Title: Schizosaccharomyces pombe Putative 2-hydroxyacid dehydrogenase UNK4.10 (SPAC2E11.10)

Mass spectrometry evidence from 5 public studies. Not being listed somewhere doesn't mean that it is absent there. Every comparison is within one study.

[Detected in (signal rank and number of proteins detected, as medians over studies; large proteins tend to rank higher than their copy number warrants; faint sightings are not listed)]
- cultured cells | #270 of 2400 (3 studies, 52 to 280)

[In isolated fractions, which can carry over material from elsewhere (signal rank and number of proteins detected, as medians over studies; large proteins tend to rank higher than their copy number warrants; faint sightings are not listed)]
- cultured cells, culture medium | #270 of 2800 (1 study)

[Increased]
- phosphate-free medium for 4 h vs before starvation, in Schizosaccharomyces pombe whole-cell lysates: 1.6-fold
- phosphate-free medium for 8 h vs before starvation, in Schizosaccharomyces pombe whole-cell lysates: 2.1-fold
- phosphate-free medium for 12 h vs before starvation, in Schizosaccharomyces pombe whole-cell lysates: 2.3-fold
- phosphate-free medium for 24 h vs before starvation, in Schizosaccharomyces pombe whole-cell lysates: 2.3-fold
- phosphate starvation for 12 h vs phosphate-replete medium, in culture medium of Schizosaccharomyces pombe cells grown in defined synthetic medium for 12 h: 4.9-fold (n=3)